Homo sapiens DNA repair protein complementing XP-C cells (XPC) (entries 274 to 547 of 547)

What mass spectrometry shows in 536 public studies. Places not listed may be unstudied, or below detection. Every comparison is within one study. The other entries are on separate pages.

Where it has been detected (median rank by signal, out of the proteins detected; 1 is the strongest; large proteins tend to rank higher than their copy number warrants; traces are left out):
  astrocytes (Homo sapiens with Severe acute respiratory syndrome coronavirus 2): no. 3500 of 5600 (1 study)
  kidney endothelial cells: no. 4300 of 8500 (1 study)
  HUVEC-CS cells: no. 3600 of 5900 (1 study)
  A549-ACE2 cells (Homo sapiens with Severe acute respiratory syndrome-related coronavirus): no. 3200 of 4800 (1 study)
  RD cells: no. 4100 of 7700 (2 studies, 3500 to 4600)
  oral squamous cell carcinoma: no. 3100 of 4600 (1 study)
  HEL cells: no. 3500 of 5500 (1 study)
  SUM159PT cells: no. 3700 of 6400 (3 studies, 2900 to 4300)
  T24 cells: no. 4100 of 7700 (2 studies, 3800 to 4400)
  Ewing sarcoma xenograft tumors (Homo sapiens with Mus musculus): no. 3500 of 5600 (1 study)
  neural stem cells: no. 4300 of 8400 (2 studies, 4200 to 4400)
  kidney: no. 3500 of 5400 (2 studies, 2800 to 4100)
  colon cancer cells: no. 3700 of 6100 (1 study)
  tonsil: no. 3300 of 5000 (1 study)
  BJ-5ta cells: no. 3800 of 6400 (1 study)
  Mono-Mac-6 cells: no. 3700 of 6000 (1 study)
  PC-3 cells: no. 4100 of 7600 (3 studies, 3400 to 4600)
  low-grade serous ovarian carcinoma cell lines: no. 3500 of 5500 (1 study)
  SK-MEL-147 cells: no. 4200 of 8000 (1 study)
  iPSC-derived macrophages: no. 4600 of 9100 (1 study)
  brain endothelial cells: no. 4400 of 8500 (1 study)
  THP-1 macrophages: no. 3600 of 5600 (3 studies, 1500 to 4500)
  SK-MEL-28 cells: no. 5000 of 11000 (1 study)
  A2780 cells: no. 3300 of 4900 (1 study)
  Jurkat cells: no. 4200 of 7500 (8 studies, middle half 2800 to 4500)
  astrocytes: no. 3600 of 5600 (1 study)
  Calu-3 cells (Homo sapiens with Severe acute respiratory syndrome coronavirus 2): no. 4200 of 7400 (2 studies, 3700 to 4600)
  ME-1 cells: no. 3700 of 5800 (1 study)
  lung endothelial cells: no. 4500 of 8500 (1 study)
  SK-BR-3 cells: no. 3600 of 5700 (2 studies, 3400 to 3900)
  SW1463 cells: no. 4500 of 8600 (1 study)
  ovarian clear cell carcinoma cells: no. 3800 of 6100 (1 study)
  iPSC-derived retinal pigment epithelium: no. 4200 of 7600 (1 study)
  melanoma: no. 4200 of 7300 (1 study)
  ovarian tumor: no. 4200 of 7300 (3 studies, 3600 to 5500)
  HPAC cells: no. 3800 of 6100 (1 study)
  KG-1 cells: no. 3800 of 6000 (1 study)
  JeKo-1 cells: no. 3700 of 5500 (1 study)
  PLB-985 cells: no. 3800 of 5900 (1 study)
  synovial membrane: no. 4100 of 7000 (1 study)
  A549-hACE2 cells (Homo sapiens with Severe acute respiratory syndrome coronavirus 2): no. 4000 of 6700 (1 study)
  KM12L4a cells: no. 3700 of 5600 (1 study)
  SK-MEL-2 cells: no. 4400 of 8000 (1 study)
  PSN1 cells: no. 4700 of 8900 (1 study)
  TT cells: no. 4500 of 8100 (1 study)
  aortic endothelial cells: no. 4600 of 8600 (1 study)
  HEK293T cells (Homo sapiens with Severe acute respiratory syndrome coronavirus 2): no. 3600 of 5200 (1 study)
  A375R cells: no. 3800 of 5600 (1 study)
  MelJuSo cells: no. 4100 of 6700 (1 study)
  colorectal tumor: no. 5000 of 10000 (1 study)
  A549-hACE2 cells: no. 4100 of 6700 (1 study)
  tumor: no. 4000 of 6200 (1 study)
  WM239A cells: no. 4300 of 7200 (1 study)
  SK-N-BE(2) cells: no. 4400 of 7600 (1 study)
  PANC-1 cells: no. 4500 of 7800 (3 studies, 3700 to 5500)
  cardiac endothelial cells: no. 4700 of 8400 (1 study)
  BLM cells: no. 4500 of 7700 (1 study)
  A-498 cells: no. 4400 of 7400 (1 study)
  liver endothelial cells: no. 4700 of 8400 (1 study)
  LPS141 cells: no. 4600 of 8200 (1 study)
  MM6 cells: no. 3900 of 5900 (1 study)
  KG-1a cells: no. 4000 of 6000 (1 study)
  colon goblet cells: no. 4300 of 6800 (1 study)
  exocrine pancreas parenchyma: no. 4000 of 5900 (1 study)
  THP-1 macrophages (Homo sapiens with Vaccinia virus): no. 4500 of 7200 (1 study)
  EBC-1 cells: no. 4400 of 7100 (1 study)
  placenta barrier model: no. 4400 of 7000 (1 study)
  HCCLM3 cells: no. 4100 of 5800 (1 study)
  HT-29 cells: no. 4600 of 7500 (5 studies, 1900 to 5500)
  intestinal organoid monolayers (Homo sapiens with microbial community): no. 4200 of 6300 (1 study)
  H441 cells: no. 4700 of 7700 (2 studies, 4400 to 5000)
  liver sinusoidal endothelial cells: no. 4400 of 6800 (1 study)
  hepatic stellate cells: no. 4300 of 6400 (1 study)
  liver metastasis: no. 4500 of 7000 (1 study)
  jejunal enteroids: no. 4500 of 6700 (1 study)
  induced neurons: no. 4700 of 7600 (3 studies, 3000 to 5000)
  NCI-H1975 cells: no. 4900 of 7900 (1 study)
  HFFF2 cells (Homo sapiens with Human betaherpesvirus 5): no. 4500 of 6800 (1 study)
  cholangiocytes: no. 4700 of 7500 (1 study)
  SaOS-2 cells: no. 4600 of 7000 (1 study)
  K029A cells: no. 4500 of 6600 (1 study)
  U1 cells (Homo sapiens with Human immunodeficiency virus 1): no. 4400 of 6400 (1 study)
  MDA-MB-468 cells: no. 5700 of 11000 (1 study)
  MDA-MB-231 cells: no. 5100 of 8500 (6 studies, 1500 to 6400)
  AsPC-1 cells: no. 4600 of 6700 (1 study)
  HMy2.C1R cells: no. 4900 of 7700 (1 study)
  blood outgrowth endothelial cells: no. 5100 of 8300 (1 study)
  retinal pigment epithelium: no. 4800 of 7100 (1 study)
  BE(2)-C cells: no. 5000 of 7400 (1 study)
  OV81.2 cells: no. 4900 of 7200 (1 study)
  OVCAR-3 cells: no. 5500 of 8700 (2 studies, 4600 to 6300)
  Mast97 cells: no. 5700 of 8700 (1 study)
  prefrontal cortex: no. 5600 of 8500 (1 study)
  COR-L24 cells: no. 5700 of 8500 (1 study)

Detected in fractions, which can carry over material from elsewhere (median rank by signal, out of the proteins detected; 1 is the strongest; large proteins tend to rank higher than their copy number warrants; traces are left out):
  Huh7 cells, nucleus: no. 450 of 4200 (1 study)
  U2OS cells, chromatin: no. 550 of 3600 (2 studies, 510 to 590)
  fibroblasts, nucleus: no. 1000 of 6600 (1 study)
  fibroblasts, nucleus (Homo sapiens with Murine respirovirus): no. 1000 of 6600 (1 study)
  HCT116 cells, nucleus: no. 650 of 2700 (1 study)
  U2OS cells, nucleus: no. 760 of 3100 (1 study)
  HEK293 cells, Sarkosyl-soluble fraction: no. 860 of 3300 (1 study)
  HEK293 cells, chromatin: no. 1200 of 4500 (1 study)
  RPE1 cells, chromatin: no. 1200 of 4600 (1 study)
  engineered vascular tissue, ECM-enriched extract (guanidine): no. 1900 of 7800 (1 study)

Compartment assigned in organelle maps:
  chromatin: U2OS cells, A549 cells
  nucleus: NCI-H1975 cells, NCI-H2009 cells, NCI-H727 cells, HEK293 cells
  nucleus, including nucleolus: HCC827 cells, MCF7 cells, NCI-H322 cells

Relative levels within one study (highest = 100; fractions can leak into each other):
  MCF7 cells 100, LCC2 cells 83, BT-549 cells 75, SK-BR-3 cells 74, down to HCC1187 cells 46
  MCF7 cells 100, T47D cells 99, CAL-51 cells 79, BT-20 cells 67, down to HCC38 cells 42
  SUM185PE cells 100, MDA-MB-453 cells 92, HCC1937 cells 69, BT-549 cells 62, down to HCC2157 cells 40
  induced pluripotent stem cells 100, RKO cells 60, HT-29 cells 43
  SIG-M5 cells 100, MV4-11 cells 77, SD-1 cells 68, OCI-AML3 cells 65, down to UT-7 cells 11
  380 cells 100, MN-60 cells 97, Kasumi-10 cells 94, TALL-104 cells 92, down to NALL-1 cells 28
  KYSE-270 cells 100, SU.86.86 cells 51, TT cells 40, COR-L24 cells 25
  induced pluripotent stem cells 100, iPSC-derived endothelial cells 30, HUVEC 22
  HuH-6 cells 100, HepG2 cells 79, SNU-387 cells 65, Hep3B cells 65, down to PH5CH hepatocytes 33
  K562 cells 100, MCF7 cells 68, SK-MEL-147 cells 50, SK-MEL-2 cells 48, down to A431 cells 21
  Huh-6 cells 100, HepG2 cells 79, Hep3B cells 65, SNU-387 cells 64, down to PH5CH-LTm cells 22
  GIN28 cells 100, GIN31 cells 78, GIN8 cells 59, astrocytes 29
  fractions of neural stem cells: nucleus 100, whole 12, cytosol 9
  fractions of HEK293T cells: microsomes 100, whole 92, REEP5-positive ER membrane vesicles 51

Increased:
  6 Gy irradiation (48 h) vs untreated, in PBRM1 knockout cells, in human 1BR3-hTERT immortalized fibroblasts: 2-fold (n=2)
  riboflavin-deficient vs 1 µM riboflavin medium, 144 h, in human A375 melanoma cells: 2-fold (n=5)
  bleomycin (60 ug/mL, 72 h) vs DMSO control, in human A549 lung adenocarcinoma cells: 1.6-fold (n=5)
  cisplatin vs dimethylformamide vehicle, in human A549 lung carcinoma cells: 1.7-fold (n=5)
  20 µM E2 vs untreated, in human BT474 breast cancer cells: 3.3-fold (n=4)
  embryoid bodies vs iPSCs, in embryoid bodies differentiated from human hi12 iPSCs vs human hi12 induced pluripotent stem cells: 1.3-fold (n=3)
  YRDC knockdown vs control knockdown, both in high threonine medium, in human GSC456 glioblastoma stem cells: 1.5-fold (n=4)
  TGFB1 (10 ng/mL, 48 h) vs untreated, in human HCCLM3 hepatocellular carcinoma cells: 1.8-fold (n=3)
  heat shock vs control, in crude chromatin fraction of human HEK293 cells: 1.8-fold (n=3)
  heat shock followed by recovery vs control, in crude chromatin fraction of human HEK293 cells: 1.8-fold (n=3)
  MRPS27 knockout vs wild type, in human HEK293 cells: 3-fold (n=4)
  doxycycline-induced SPG7 E409Q vs uninduced (DMSO), in human HEK cells with inducible His-tagged SPG7: 1.7-fold (n=5)
  chronic heat stress 39 °C for 1 day vs 37 °C, wild type, in human HEK293T cells: 1.6-fold (n=3)
  cPDS vs untreated, in human HEK293T cells: 1.6-fold (n=5)
  miR-940 overexpression vs control pre-miR transfection, in human HT-1080 fibrosarcoma cells: 2.3-fold (n=4)
  50 µM mitragynine (24 h) vs DMSO vehicle, in human HT-29 colorectal adenocarcinoma cells: 1.6-fold (n=5)
  day 2 vs day 0 of neuronal differentiation, in H9 human embryonic stem cells differentiating into induced neurons by NGN2 induction: 1.5-fold (n=2)
  day 4 vs day 0 of neuronal differentiation, in H9 human embryonic stem cells differentiating into induced neurons by NGN2 induction: 2.3-fold (n=2)
  day 6 vs day 0 of neuronal differentiation, in H9 human embryonic stem cells differentiating into induced neurons by NGN2 induction: 2-fold (n=2)
  day 8 vs day 0 of neuronal differentiation, in H9 human embryonic stem cells differentiating into induced neurons by NGN2 induction: 2.2-fold (n=2); this study has 2 more such comparisons
  day 3 of neuronal differentiation vs undifferentiated iPSCs, in human KOLF2.1J iPSCs differentiated into neurons in culture: 1.6-fold (n=5)
  day 3 vs day 0 of doxycycline-induced NGN3 differentiation, in human NGN3-inducible iPSC-derived neurons (NGN3m line) differentiated in culture: 1.7-fold (n=3)
  day 5 vs day 0 of doxycycline-induced NGN3 differentiation, in human NGN3-inducible iPSC-derived neurons (NGN3m line) differentiated in culture: 1.7-fold (n=3)
  chronic BRAF-inhibitor resistant vs parental, both DMSO-treated, in human K029A melanoma cells: 2.2-fold (n=3)
  PMA vs untreated, in SNORD127-inactivated cells, in human K562 cells with SNORD127 gene inactivated: 1.5-fold (n=3)
  PMA vs untreated, in SNORD98-inactivated cells, in human K562 cells with SNORD98 gene inactivated: 1.6-fold (n=4)
  differentiation day 1 (24 h) vs proliferating myoblasts (day -1), in immortalized human KM155C25 skeletal muscle satellite cells: 1.3-fold (n=3)
  differentiation day 2 (48 h) vs proliferating myoblasts (day -1), in immortalized human KM155C25 skeletal muscle satellite cells: 1.4-fold (n=3)
  compound T (48 h) vs DMSO, in human LNCaP cells: 1.6-fold (n=3)
  co-culture with neural progenitor cells vs spheroids alone, in human MCF-7 breast cancer cells FACS-sorted from 3D spheroids: 2.3-fold (n=4)
  long-term estrogen deprivation vs parental regular medium, in human MCF7 breast cancer cells: 1.8-fold (n=3)
  talazoparib (50 nM, 48 h) vs DMSO, in human MEL202 uveal melanoma cells with SF3B1 R625G mutation: 1.5-fold (n=3)
  E14 (1 µM, 18 h) vs DMSO, in human MM.1S multiple myeloma cells: 2.2-fold (n=4)
  SW620 vs SW480 cells, in human SW620 colorectal adenocarcinoma cells vs human SW480 colorectal adenocarcinoma cells: 1.3-fold (n=3)
  2% DMSO vs N2B27 medium without DMSO, in human naive pluripotent stem cells differentiated in 2D culture toward trophectoderm: 1.6-fold
  DON vs untreated, in human U1 promonocytic cells latently infected with HIV-1: 1.7-fold (n=3)
  DON plus prostratin vs untreated, in human U1 promonocytic cells latently infected with HIV-1: 1.4-fold (n=3)
  Nutlin-3a (24 h) vs DMSO, in parental cells, in human U2OS osteosarcoma cells: 1.6-fold (n=10)
  DON vs untreated, in human U937 promonocytic cells: 1.8-fold (n=3)
  DON plus prostratin vs untreated, in human U937 promonocytic cells: 1.7-fold (n=3)

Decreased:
  PeS-9 (4 µM, 48 h) vs DMSO vehicle, in human 22Rv1 prostate cancer cells: 1.8-fold (n=3)
  EBV infection (2 days) vs uninfected, in primary B cells isolated from human peripheral blood and cultured: 1.4-fold (n=3)
  EBV infection (4 days) vs uninfected, in primary B cells isolated from human peripheral blood and cultured: 1.9-fold (n=3)
  EBV infection (7 days) vs uninfected, in primary B cells isolated from human peripheral blood and cultured: 1.7-fold (n=3)
  EBV infection (14 days) vs uninfected, in primary B cells isolated from human peripheral blood and cultured: 1.8-fold (n=3)
  EBV infection (28 days) vs uninfected, in primary B cells isolated from human peripheral blood and cultured: 1.6-fold (n=3)
  day 70 vs day 0 of differentiation, in human cerebral organoids derived from stem cells: 1.4-fold (n=4)
  day 120 vs day 0 of differentiation, in human cerebral organoids derived from stem cells: 1.5-fold (n=4)
  cortical organoids (IDMA medium) vs undifferentiated iPSCs, in 10-week cortical organoids differentiated from human induced pluripotent stem cells vs human induced pluripotent stem cells (UCLiOO017-A-1 line): 2.5-fold (n=3)
  semantic dementia vs non-demented controls, in laser-capture microdissected dentate gyrus of human hippocampus: 1.7-fold (n=15)
  toxic epidermal necrolysis vs healthy skin, in pan-cytokeratin-positive keratinocytes laser-microdissected from FFPE skin biopsies of people: 1.9-fold (n=5)
  invasive carcinoma vs FOXJ1-negative epithelium, in laser-microdissected epithelial cells from human fallopian tube lesions and high-grade serous carcinoma: 1.7-fold (n=6)
  BRG1 knockout after 8 months vs early time point, in human HCT116 colorectal cancer cells: 1.4-fold (n=2)
  Httex1 72Q vs Httex1 16Q, in urea-soluble insoluble fraction of human HEK293 cells transfected with huntingtin exon 1 constructs: 1.7-fold (n=3)
  COX6B1 knockout vs wild type, in human HEK293 cells: 1.9-fold (n=3)
  MG132 vs DMSO in complete medium, in human HEK293T cells: 1.6-fold (n=4)
  MG132 vs DMSO in cysteine-free medium, in human HEK293T cells: 1.6-fold (n=4)
  PSTK knockout vs wild type, in human HT-1080 cells: 1.8-fold (n=5)
  DMAG-17 (3 days) vs untreated, in proliferative early-passage human IMR90 lung fibroblasts: 1.9-fold (n=3)
  day 60 vs day 5 of maturation, cTnC D65A mutant, in human iPSC-derived cardiomyocytes: 21-fold (n=3)
  iPSC-derived endothelial cells (day 21) vs undifferentiated iPSCs, in human iPSC-derived endothelial cells vs human induced pluripotent stem cells: 2.9-fold (n=3)
  day 10 of neuronal differentiation vs undifferentiated iPSCs, in human KOLF2.1J iPSCs differentiated into neurons in culture: 1.6-fold (n=5)
  day 14 of neuronal differentiation vs undifferentiated iPSCs, in human KOLF2.1J iPSCs differentiated into neurons in culture: 1.8-fold (n=5)
  day 21 of neuronal differentiation vs undifferentiated iPSCs, in human KOLF2.1J iPSCs differentiated into neurons in culture: 1.9-fold (n=5)
  day 28 of neuronal differentiation vs undifferentiated iPSCs, in human KOLF2.1J iPSCs differentiated into neurons in culture: 2.2-fold (n=5)
  heat shock (0 h recovery) vs mock shock, in NP-40-soluble proteins of human K562 cells: 1.9-fold (n=3)
  heat shock (1 h recovery) vs mock shock, in NP-40-soluble proteins of human K562 cells: 1.7-fold (n=3)
  heat shock (2 h recovery) vs mock shock, in NP-40-soluble proteins of human K562 cells: 1.5-fold (n=3)
  heat shock (3 h recovery) vs mock shock, in NP-40-soluble proteins of human K562 cells: 1.7-fold (n=3)
  10 nM R1881 vs ethanol vehicle, in human LNCaP cells grown in charcoal-stripped serum medium: 1.8-fold (n=3)
  palbociclib (7 days) vs DMSO, in serum-containing medium, in human MDA-MB-231 breast cancer cells: 1.3-fold (n=2)
  day 10 vs day 1 of differentiation, with IGF1, in primary human myotubes differentiated in culture from skeletal muscle myoblasts in serum-free medium: 2.2-fold (n=4)
  500 nM brequinar (7 days) vs DMSO, in human PaTu-8902 pancreatic cancer cells: 1.5-fold (n=3)
  5 uM brequinar (7 days) vs DMSO, in human PaTu-8902 pancreatic cancer cells: 2.5-fold (n=3)
  PC3 prostate cancer cells vs benign RWPE-1 cells, both in MEM, in human PC3 prostate cancer cells vs human RWPE-1 benign prostate epithelial cells: 1.7-fold (n=3)
  10 µM TBBPS vs DMSO (8 days), in in vitro differentiated human SGBS adipocytes: 1.6-fold (n=4)
  10 µM TCBPS vs DMSO (8 days), in in vitro differentiated human SGBS adipocytes: 1.5-fold (n=4)
  FT671 vs DMSO, undifferentiated, in human SH-SY5Y neuroblastoma cells: 1.6-fold (n=3)
  differentiation for 10 days vs undifferentiated, wild type, in human SH-SY5Y neuroblastoma cells: 1.9-fold (n=3)
  TBXT-inhibiting DARPin D4 vs control DARPin E3_5, both with non-targeting sgRNA, in human UM-Chor1 chordoma cells expressing Cas9: 1.6-fold (n=3)
  TBXT-inhibiting DARPin D4 vs control DARPin E3_5, both with IGFBP3 knockout, in human UM-Chor1 chordoma cells expressing Cas9: 1.5-fold (n=3)
  reconditioning with whole blood vs decellularized, in tissue-engineered human veins: 1.7-fold (n=15)

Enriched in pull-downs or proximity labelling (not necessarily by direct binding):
  SpCas9-Flag pull-down vs negative control pull-down, in anti-FLAG pull-downs from human DU145 cells: 3.3-fold (n=3)
  KAT6A wild-type pull-down vs GFP alone, in anti-FLAG pull-downs from human HEK293 cells stably expressing FLAG-HA-tagged proteins: quantified only in KAT6A wild-type (n=2)
  KAT6A WH1 KQ-AA mutant pull-down vs GFP alone, in anti-FLAG pull-downs from human HEK293 cells stably expressing FLAG-HA-tagged proteins: quantified only in KAT6A WH1 mutant (n=3)
  BmTyr with Cu labeling vs untransfected, in human HEK293T cells, nucleus proximity-labeling samples: quantified only in BmTyr Cu (n=3)
  TRMT112-BirA* pull-down vs eGFP-BirA*, in BioID streptavidin pull-downs from human HEK293T cells: quantified only in TRMT112 WT (n=5)
  MAFG miniTurbo pull-down (DMSO) vs NLS-miniTurbo control, in streptavidin pull-downs of biotinylated proteins from human HEK293T cells expressing miniTurbo fusions: quantified only in MAFG DMSO (n=2)
  MBD3-3xFLAG pull-down vs untagged control pull-down, in anti-FLAG pull-downs from nuclear extract of human induced pluripotent stem cells: quantified only in MBD3-FLAG (n=3)
  XPC bait pull-down vs no-bait control, both etoposide-treated, in anti-FLAG pull-downs from human MCF10A cells: quantified only in XPC (n=3)
  XPC bait pull-down vs no-bait control, both etoposide-treated, in anti-FLAG pull-downs from human MCF7 cells: quantified only in XPC (n=3)
  His6-Max pull-down vs His6-GFP control pull-down, in His6-tagged bait pull-downs on m-IMAC columns from human MCF-7 cell lysate: 6.8-fold (n=3, technical repeats)
  XPC bait pull-down vs no-bait control, both etoposide-treated, in anti-FLAG pull-downs from human MDA-MB-231 cells: 650-fold (n=3)
  IRF9-TurboID vs TurboID-GFP, both with IFN-α2 for 20 min, in streptavidin pull-downs of biotinylated proteins from human MRC-5/hTERT lung fibroblasts expressing TurboID fusions: quantified only in IRF9 20 min (n=3)
  IRF9-TurboID vs TurboID-GFP, both with IFN-α2 for 120 min, in streptavidin pull-downs of biotinylated proteins from human MRC-5/hTERT lung fibroblasts expressing TurboID fusions: quantified only in IRF9 120 min (n=3)
  UVC-irradiated EdU-labelled vs non-irradiated EdU-labelled, in anti-EdU/streptavidin pull-downs of repaired chromatin from hTert-immortalised human skin fibroblasts: 2.8-fold (n=3)
  UVC-irradiated EdU-labelled vs UVC-irradiated unlabelled, in anti-EdU/streptavidin pull-downs of repaired chromatin from hTert-immortalised human skin fibroblasts: 3.5-fold (n=3)
  RNF4-TULIP2 pull-down vs RNF4-TULIP2-ΔGG pull-down, in Ni-NTA pull-downs of RNF4-TULIP2 constructs from human U2OS cells: 2.6-fold (n=2)
  GFP-FAM111A wild type with doxycycline vs no doxycycline, in GFP-Trap pull-downs from human U2OS cells with doxycycline-inducible GFP-FAM111 constructs: quantified only in FAM111A WT (n=3)
  XPC-GFP pull-down vs GFP-NLS pull-down, both UV-C irradiated, in anti-GFP pull-downs from human U2OS (FRT) XPC-knockout cells expressing GFP-tagged proteins: 7200-fold (n=4)
  GFP-TPX2 pull-down vs GFP alone, in anti-GFP pull-downs from human U2OS cells: quantified only in GFP-TPX2 (n=3)

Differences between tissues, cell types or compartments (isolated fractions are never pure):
  primary adipocytes vs stromal vascular fraction, in Homo sapiens: 2.2-fold lower (n=7)
  nucleus vs cytosol, resting cells, in Homo sapiens CD4+ T cells: 9.8-fold higher (n=3)
  isolated cerebral vessels vs bulk cortical tissue, in cortical brain tissue of healthy adult humans: 5.2-fold higher (n=4)
  nucleus vs cytoplasm in mock-infected cells, in Homo sapiens cultured cells: 21-fold higher (n=4)
  nuclear fraction vs cytoplasmic fraction, in Homo sapiens HEK293F cells: 9.8-fold higher (n=4)
  HepG2 cells vs PH5CH hepatocytes, in Homo sapiens: 2.4-fold higher (n=3)
  HT-29 cells vs iPSCs, in Homo sapiens: 2.3-fold lower (n=3)
  HUVECs vs iPSCs, in Homo sapiens: 3.5-fold lower (n=3)
  nucleus vs whole cell input, in human neural stem cells: 8.1-fold higher (n=4)
  nucleus vs cytosol, in human neural stem cells: 12-fold higher (n=4)
  hSYN1::dTomato+ neurons vs SOX2::EGFP+ progenitors at day 40, in Homo sapiens: 1.5-fold lower (n=3)
  hSYN1::dTomato+ neurons vs SOX2::EGFP+ progenitors at day 60, in Homo sapiens: 1.6-fold lower (n=3)
  hSYN1::dTomato+ neurons vs SOX2::EGFP+ progenitors at day 90, in Homo sapiens: 1.5-fold lower (n=3)
  RKO cells vs iPSCs, in Homo sapiens: 1.6-fold lower (n=3)
  fibroblast-like synoviocytes vs mesenchymal stromal cells, in Homo sapiens: 5.1-fold higher (n=5)
  whole adipose tissue vs stromal vascular fraction, in Homo sapiens: 2-fold lower (n=7)

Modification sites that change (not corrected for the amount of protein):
  K161 ubiquitination (GlyGly-Lys) (Q01831): SARS-CoV-2 infection (24 h) vs mock, in human A549-ACE2 cells: 2.6-fold lower (n=4)
  K72 acetylation (Q01831): MS-275 (3 µM, 24 h) vs untreated, in human HAP1 cells: 2.7-fold higher (n=3)
  S122 and/or S129 phosphorylation (Q01831): 2 µM rosiglitazone vs solvent control, in differentiated human SGBS adipocytes at day 12: 4.4-fold lower (n=4)
  S346 phosphorylation (Q01831): vvDD-IL2 vaccinia virus infection vs mock, in human PANC-1 pancreatic carcinoma cells: 2-fold higher (n=4)
  S347 phosphorylation (Q01831): 30 min anti-IgM stimulation vs unstimulated, both with DMSO solvent, in human BL-2 Burkitt lymphoma cells: 1.9-fold lower (n=2)
  S347 phosphorylation (Q01831): vvDD-IL2 vaccinia virus infection vs mock, in human PANC-1 pancreatic carcinoma cells: 1.9-fold higher (n=4)
  S351 phosphorylation (Q01831): vvDD-IL2 vaccinia virus infection vs mock, in human PANC-1 pancreatic carcinoma cells: 1.5-fold higher (n=4)
  S397 phosphorylation (Q01831): 30 min anti-IgM stimulation vs unstimulated, both with DMSO solvent, in human BL-2 Burkitt lymphoma cells: 1.4-fold lower (n=2)
  S398 and/or S399 phosphorylation (Q01831): 30 min anti-IgM stimulation vs unstimulated, both with DMSO solvent, in human BL-2 Burkitt lymphoma cells: 1.4-fold lower (n=2)
  S399 phosphorylation (Q01831): SARS-CoV-2 infection (24 h) vs mock, in human A549-ACE2 cells: 1.6-fold lower (n=3)
  S515 phosphorylation (Q01831): 30 min anti-IgM stimulation vs unstimulated, both with DMSO solvent, in human BL-2 Burkitt lymphoma cells: 1.4-fold lower (n=2)
  S61 phosphorylation (Q01831): 10% serum (10 min) vs untreated, in human HaCaT cells: 4.5-fold higher (n=4)
  S61 phosphorylation (Q01831): SCF (8 min) vs untreated, in human skin-derived mast cells cultured from skin: quantified only in SCF 8 min (n=3)
  S61 phosphorylation (Q01831): SCF (30 min) vs untreated, in human skin-derived mast cells cultured from skin: quantified only in SCF 30 min (n=3)
  S61 phosphorylation (Q01831): SCF (8 min) vs untreated, in human skin-derived mast cells cultured from foreskin tissue: quantified only in SCF 8 min (n=3)
  S61 phosphorylation (Q01831): SCF (30 min) vs untreated, in human skin-derived mast cells cultured from foreskin tissue: quantified only in SCF 30 min (n=3)
  S66 phosphorylation (Q01831): 30 min anti-IgM stimulation vs unstimulated, both with DMSO solvent, in human BL-2 Burkitt lymphoma cells: 1.4-fold higher (n=2)
  S66 phosphorylation (Q01831): vvDD-IL2 vaccinia virus infection vs mock, in human PANC-1 pancreatic carcinoma cells: 1.7-fold higher (n=4)
  S883 phosphorylation (Q01831): 30 min anti-IgM stimulation vs unstimulated, both with DMSO solvent, in human BL-2 Burkitt lymphoma cells: 1.5-fold lower (n=2)
  S883 phosphorylation (Q01831): MRTX1257 (72 h) vs DMSO, in human SW837 colorectal cancer cells: 3-fold higher (n=4)
  S883 and/or S884 phosphorylation (Q01831): monkeypox virus infection (24 h) vs mock, in human foreskin fibroblast HFF-1 cells: 1.5-fold lower (n=5)
  S883 and/or S884 phosphorylation (Q01831): DYRK1B-SFB overexpression (doxycycline, 36 h) vs DYRK1B control line, in human RPE1 epithelial cells: 1.3-fold lower (n=2)
  S883 and/or S884 phosphorylation (Q01831): 2 µM rosiglitazone vs solvent control, in differentiated human SGBS adipocytes at day 12: 7.5-fold lower (n=4)
  S883 and/or S884 phosphorylation (Q01831): LB-100 (4 µM, 12 h) vs untreated, in human SW-480 colorectal adenocarcinoma cells: 1.6-fold lower (n=4)
  S883+S884 phosphorylation (Q01831): 10 µM KBU2046 (4 h) vs vehicle, in human PC3 prostate cancer cells: 3.5-fold lower (n=3)
  S884 phosphorylation (Q01831): 30 min anti-IgM stimulation vs unstimulated, both with DMSO solvent, in human BL-2 Burkitt lymphoma cells: 1.5-fold lower (n=2)
  S903 phosphorylation (Q01831): 10% serum (10 min) vs untreated, in human HaCaT cells: 65-fold higher (n=4)
  S94 phosphorylation (Q01831): CT45 siRNA vs control siRNA, untreated, in human 59M ovarian cancer cells: 1.8-fold lower (n=4)
  S94 phosphorylation (Q01831): 30 min anti-IgM stimulation vs unstimulated, both with DMSO solvent, in human BL-2 Burkitt lymphoma cells: 1.3-fold lower (n=2)
  S94 phosphorylation (Q01831): cisplatin for 24 h vs untreated, V5 control cells, in human OVCAR5 ovarian cancer cells: 1.7-fold lower (n=4)
  S94 phosphorylation (Q01831): cisplatin for 24 h vs untreated, V5-CT45 cells, in human OVCAR5 ovarian cancer cells: 1.9-fold lower (n=4)
  S94 phosphorylation (Q01831): DYRK1B-SFB overexpression (doxycycline, 36 h) vs DYRK1B control line, in human RPE1 epithelial cells: 1.5-fold lower (n=2)
  S94 phosphorylation (Q01831): 2 µM rosiglitazone vs solvent control, in differentiated human SGBS adipocytes at day 12: 5.5-fold lower (n=4)
  S94 phosphorylation (Q01831): differentiated adipocytes (solvent) vs preadipocytes, in differentiated human SGBS adipocytes at day 12 vs human SGBS preadipocytes: quantified only in solvent (n=4)
  T169 phosphorylation (Q01831): 10% serum (10 min) vs untreated, in human ML-1 cells: 4-fold lower (n=4)
  T349 phosphorylation (Q01831): vvDD-IL2 vaccinia virus infection vs mock, in human PANC-1 pancreatic carcinoma cells: 1.7-fold higher (n=4)